== Stat1 – Signal transducer and activator of transcription in Rattus norvegicus [F1M9D6] ==

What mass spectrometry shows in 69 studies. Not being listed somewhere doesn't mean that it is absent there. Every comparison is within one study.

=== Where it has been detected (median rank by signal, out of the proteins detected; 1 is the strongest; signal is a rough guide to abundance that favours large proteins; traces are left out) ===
- thymus | no. 470 of 3800 (1 study)
- prostate | no. 520 of 3900 (1 study)
- neurointermediate lobe of pituitary | no. 780 of 7400 (2 studies, 600 to 950)
- INS-1E cells | no. 720 of 6300 (2 studies, 430 to 1000)
- NR8383 cells | no. 750 of 6000 (1 study)
- cerebellar white matter | no. 700 of 4900 (1 study)
- right atrium | no. 850 of 5700 (1 study)
- astrocytes | no. 680 of 3700 (1 study)
- left atrium | no. 900 of 5600 (1 study)
- cerebellum molecular layer | no. 860 of 5100 (1 study)
- lung | no. 1000 of 7600 (2 studies, 930 to 1200)
- biotube graft | no. 510 of 1600 (1 study)
- INS-1 cells | no. 910 of 5000 (1 study)
- left ventricle | no. 980 of 5400 (1 study)
- right ventricle | no. 1000 of 5300 (1 study)
- frontal cortex | no. 1200 of 5800 (2 studies)
- RCS cells | no. 910 of 3400 (1 study)
- cultured neuronal cells | no. 1300 of 6300 (1 study)
- liver | no. 1000 of 3700 (7 studies, 320 to 1400)
- skin | no. 490 of 780 (1 study)
- heart | no. 1200 of 4200 (9 studies, middle half 890 to 1300)
- heart left ventricle | no. 1100 of 3300 (4 studies, 650 to 1300)
- spinal cord | no. 1600 of 6700 (2 studies, 680 to 2500)
- glomerulus | no. 1700 of 6200 (1 study)
- kidney | no. 1700 of 6200 (4 studies, 1200 to 1900)
- PC12 cells | no. 1400 of 3700 (2 studies, 910 to 1800)
- R28 cells | no. 1500 of 4200 (1 study)
- hippocampus | no. 1800 of 5600 (5 studies, 1600 to 3500)
- cardiac fibroblasts | no. 1300 of 2800 (1 study)
- cardiomyocytes | no. 1500 of 4000 (3 studies, 500 to 2500)
- submandibular gland | no. 1700 of 4700 (1 study)
- trigeminal ganglion | no. 1700 of 4800 (1 study)
- colon | no. 1100 of 1800 (1 study)
- kidney tubules | no. 2100 of 5900 (1 study)
- primary hepatocytes | no. 1400 of 2200 (1 study)
- bone marrow mesenchymal stromal cells | no. 2700 of 7300 (1 study)
- cardiomyocyte-neuron co-culture | no. 1700 of 2500 (1 study)
- skeletal muscle | no. 2000 of 3400 (1 study)
- brain | no. 2700 of 6100 (2 studies, 2100 to 3400)
- medial amygdala | no. 2500 of 4500 (1 study)
- atrial cardiomyocytes | no. 2500 of 4400 (1 study)
- cortical neurons | no. 2900 of 4700 (1 study)
- medial prefrontal cortex | no. 2800 of 4500 (1 study)
- primitive heart tube | no. 3700 of 7100 (1 study)
- testis | no. 3700 of 5600 (1 study)
- heart primordium | no. 4600 of 7200 (1 study)

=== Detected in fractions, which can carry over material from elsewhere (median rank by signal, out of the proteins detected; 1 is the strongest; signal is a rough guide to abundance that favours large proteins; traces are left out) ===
- INS-1E cells, cytoplasm | no. 530 of 6800 (1 study)
- L6 myoblasts, membranes | no. 640 of 6200 (1 study)
- frontal cortex, synaptosomes | no. 1300 of 6700 (1 study)

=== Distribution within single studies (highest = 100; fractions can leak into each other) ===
- lung 100, kidney 70, skeletal muscle 42, testis 20
- tumor cell spheroids 100, microvascular fragment spheroids 68, angiotumoroids 25
- fractions of INS-1E cells: cytoplasm 100, whole 38, nucleus 3, membranes 2

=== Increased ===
- hippocampus of young (1.5-month-old) male rats; NHE6 knockout vs wild type: 1.3-fold (n=7)
- hippocampus of 8.5-month-old male rats; NHE6 knockout vs wild type: 1.6-fold (n=7)
- neonatal rat ventricular myocytes in culture; Tbx18 transduction vs GFP transduction: 1.7-fold (n=5)

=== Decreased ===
- angiotumoroids of primary rat breast tumor cells co-cultured with adipose-derived microvascular fragments in low-attachment culture vs spheroids of primary rat breast tumor cells grown in low-attachment culture; angiotumoroid (tumor cells plus microvascular fragments) vs tumor cell spheroid: 4.1-fold (n=4)
- angiotumoroids of primary rat breast tumor cells co-cultured with adipose-derived microvascular fragments in low-attachment culture vs spheroids of rat adipose-derived microvascular fragments grown in low-attachment culture; angiotumoroid (tumor cells plus microvascular fragments) vs microvascular fragment spheroid: 2.7-fold (n=4)
- heart tissue of rats; Shexiang Baoxin Pill vs untreated, myocardial infarction at 15 days: 4-fold (n=3)

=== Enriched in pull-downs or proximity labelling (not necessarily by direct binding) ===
- streptavidin pull-downs from adult rat cardiomyocytes expressing Cavβ2b-V5-APEX2, treated with biotin-phenol; biotinylated (+H2O2) vs non-activated (-H2O2) Cavβ2b-APEX2 pull-down: quantified only in with H2O2 (n=3)

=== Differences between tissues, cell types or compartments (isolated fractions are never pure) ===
- Rattus norvegicus INS-1E cells; cytoplasm vs total lysate: 2-fold higher (n=3)
- Rattus norvegicus INS-1E cells; membrane fraction vs total lysate: 25-fold lower (n=3)
- Rattus norvegicus INS-1E cells; nucleus vs total lysate: 13-fold lower (n=3)
- Rattus norvegicus; testis vs kidney: 3.5-fold lower (n=4)